## Protein farnesyltransferase/geranylgeranyltransferase type-1 subunit alpha (fnta) in Danio rerio

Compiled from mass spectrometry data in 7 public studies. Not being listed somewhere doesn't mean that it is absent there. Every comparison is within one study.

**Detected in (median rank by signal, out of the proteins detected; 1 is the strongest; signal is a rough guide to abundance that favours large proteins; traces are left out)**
PAC2 cells: rank 900 of 6400 (1 study)
endothelial cells: rank 860 of 2000 (1 study)
ventricle: rank 1500 of 5000 (1 study)
sperm: rank 1500 of 4700 (1 study)
larval trunk: rank 1700 of 5700 (1 study)
embryo: rank 1400 of 3800 (1 study)
atrium: rank 1800 of 5300 (1 study)
liver: rank 2800 of 5200 (1 study)